**Effect of 6 hours of cyclic stretch on culture-medium metabolites of MuRF1-knockdown mouse HL-1 cardiomyocytes**

HL-1 mouse atrial cardiomyocytes with adenoviral shRNA knockdown of MuRF1 were subjected to 6 hours of 15% biaxial stretch at 1 Hz and compared with unstretched cells. MuRF1 is a muscle-specific E3 ubiquitin ligase involved in sarcomere turnover and remodelling under changing load. The culture medium was profiled by GC-MS.

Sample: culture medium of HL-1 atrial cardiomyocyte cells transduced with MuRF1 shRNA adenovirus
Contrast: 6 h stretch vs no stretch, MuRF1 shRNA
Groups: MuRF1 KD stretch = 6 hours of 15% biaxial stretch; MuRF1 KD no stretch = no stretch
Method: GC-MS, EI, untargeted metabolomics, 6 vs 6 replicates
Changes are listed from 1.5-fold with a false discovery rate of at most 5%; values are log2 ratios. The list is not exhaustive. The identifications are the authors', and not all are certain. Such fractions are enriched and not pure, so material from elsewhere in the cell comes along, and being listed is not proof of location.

Of 88 compounds tested, 5 were higher and 6 lower in “MuRF1 KD stretch” than in “MuRF1 KD no stretch”.

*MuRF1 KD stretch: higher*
1,2-Propanediol; +1.3, 6/6 agree, q=0.003
Citrulline; +1.2, 6/6 agree, q=0.04
Gamma-Hydroxybutyric acid or Ethylmalonic acid; +1.2, 4/4 agree, q=0.05
N-Methylglutamic acid; +1.0, 6/6 agree, q=0.04
Vanillic acid; +0.6, 6/6 agree, q=0.03

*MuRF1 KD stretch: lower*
2-Oxoglutaric acid; -1.4, 3/3 agree, q=0.03
2-Hydroxy-3-methylvaleric acid; -0.9, 4/4 agree, q=0.04
Fumaric acid; -0.7, 6/6 agree, q=0.004
Aldopentose; -0.7, 6/6 agree, q=0.01
Malic acid; -0.6, 6/6 agree, q=0.04
Trisaccharide; -0.6, 6/6 agree, q=0.03

Three TCA-cycle intermediates, 2-oxoglutarate, fumarate and malate, are lower in medium from stretched cells. Citrulline is higher. A similar shift appears in stretched cells carrying the control shRNA, so it is largely a stretch response and not specific to the knockdown.